Title: Homo sapiens CCDC28B, Coiled-coil domain-containing protein 28B

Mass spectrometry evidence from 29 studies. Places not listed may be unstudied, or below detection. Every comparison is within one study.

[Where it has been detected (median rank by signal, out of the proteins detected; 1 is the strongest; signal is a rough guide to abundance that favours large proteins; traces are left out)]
Ramos cells | #4000 of 6800 (1 study)
HMy2.C1R cells | #4600 of 7700 (1 study)
HAP1 cells | #5100 of 9000 (2 studies, 4500 to 5800)
HEK293 cells | #5200 of 7700 (1 study)
iPSC-derived cardiomyocytes | #5500 of 8500 (2 studies, 4000 to 6900)
HEK293T cells | #5300 of 7900 (2 studies, 3700 to 7000)
induced pluripotent stem cells | #5900 of 8700 (2 studies, 5200 to 6600)
T-REx-293 cells | #6000 of 8900 (1 study)

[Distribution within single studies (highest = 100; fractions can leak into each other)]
haematopoietic and lymphoid cancer cell lines 100, central nervous system cancer cell lines 69, autonomic ganglia cancer cell lines 67, bone cancer cell lines 64, down to thyroid cancer cells 13
COG-LL-356h cells 100, CCRF-SB cells 98, NALM-6 cells 84, MN-60 cells 64, down to HPB-ALL cells 34

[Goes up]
vemurafenib (24 h) vs untreated — human A375 melanoma cells — 2.2x (n=3)
MG132 vs DMSO in complete medium — human HEK293T cells — 2x (n=4)
MG132 vs DMSO in cysteine-free medium — human HEK293T cells — 1.5x (n=4)
day 7 of neuronal induction vs undifferentiated iPSCs — human iPSC-derived cells carrying doxycycline-inducible NGN2, cultured feeder-free — 2x (n=3)
day 14 of neuronal induction vs undifferentiated iPSCs — human iPSC-derived cells carrying doxycycline-inducible NGN2, cultured feeder-free — 1.8x (n=3)
day 8 vs day 0 of neuronal induction, 2D culture — human ReNcell neural stem cells differentiated into neurons — 1.5x (n=2)
day 18 vs day 0 of neuronal induction, 2D culture — human ReNcell neural stem cells differentiated into neurons — 1.4x (n=2)

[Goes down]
alpha variant SARS-CoV-2 (7 days) vs not infected — human Calu-3 lung adenocarcinoma cells — 1.4x (n=3)
polychromatophilic stage vs late basophilic stage — FACS-sorted erythroid cells from in vitro differentiation of human CD34+ hematopoietic stem and progenitor cells — 2.2x (n=4)
day 3 of neuronal differentiation vs undifferentiated iPSCs — human KOLF2.1J iPSCs differentiated into neurons in culture — 1.9x (n=5)
day 7 of differentiation vs day 0 iPSCs — human Ff-I01 iPSCs differentiated into hepatocyte-like cells in 2D culture — 1.9x (n=3)
day 9 of differentiation vs day 0 iPSCs — human Ff-I01 iPSCs differentiated into hepatocyte-like cells in 2D culture — 2x (n=3)
10-fold excess cysteine vs complete medium (24 h) — human K562 cells — 2.2x (n=4)
compound T (48 h) vs DMSO — human LNCaP cells — 3.7x (n=3)
compound T (48 h) vs DMSO — human NCI-H660 cells — 3.1x (n=3)
EZH2 inhibitor vs DMSO — human OCI-Ly7 diffuse large B cell lymphoma cells — 1.6x (n=4)
10 µM TBBPA vs DMSO (8 days) — in vitro differentiated human SGBS adipocytes — quantified only in DMSO 8 days (n=4)
10 µM TCBPA vs DMSO (8 days) — in vitro differentiated human SGBS adipocytes — quantified only in DMSO 8 days (n=4)
10 µM TCBPS vs DMSO (8 days) — in vitro differentiated human SGBS adipocytes — quantified only in DMSO 8 days (n=4)
EZH2 inhibitor vs DMSO — human SU-DHL-6 diffuse large B cell lymphoma cells — 1.7x (n=4)
2% DMSO vs N2B27 medium without DMSO — human naive pluripotent stem cells differentiated in 2D culture toward trophectoderm — 1.5x

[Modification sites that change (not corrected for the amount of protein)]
S115 phosphorylation (Q9BUN5): 30 min anti-IgM stimulation vs unstimulated, both with DMSO solvent — human BL-2 Burkitt lymphoma cells — 1.7x lower (n=2)
S46 phosphorylation (Q9BUN5): 10% serum (10 min) vs untreated — human cardiac myocytes (HCM) in culture — 2.1x lower (n=4)
S46 phosphorylation (Q9BUN5): long-term estrogen-deprived (LTED) vs parental, both serum-starved and unstimulated — human MCF7 breast cancer cells — 8.3x lower (n=3)
S46 phosphorylation (Q9BUN5): tamoxifen-resistant (TAMR) vs parental, both serum-starved and unstimulated — human MCF7 breast cancer cells — 7.6x lower (n=3)
S46 phosphorylation (Q9BUN5): 4 days vs 0 min of differentiation — human pluripotent stem cells differentiating into cerebral organoids — 2x lower (n=4)
S46 phosphorylation (Q9BUN5): 8 days vs 0 min of differentiation — human pluripotent stem cells differentiating into cerebral organoids — 1.6x lower (n=4)
T23 phosphorylation (Q9BUN5): 10% serum (10 min) vs untreated — human ML-1 cells — 1.8x lower (n=4)